**LOC100053601 (Lipocalin/cytosolic fatty-acid binding domain-containing protein) in Equus caballus**

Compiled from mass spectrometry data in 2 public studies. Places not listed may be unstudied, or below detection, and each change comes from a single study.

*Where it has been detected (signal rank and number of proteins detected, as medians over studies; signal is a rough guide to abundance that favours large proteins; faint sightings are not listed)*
- seminal plasma: #13 of 550 (1 study)
- common digital extensor tendon: #370 of 3800 (1 study)
- superficial digital flexor tendon: #550 of 4600 (1 study)
- deep digital flexor tendon: #750 of 3900 (1 study)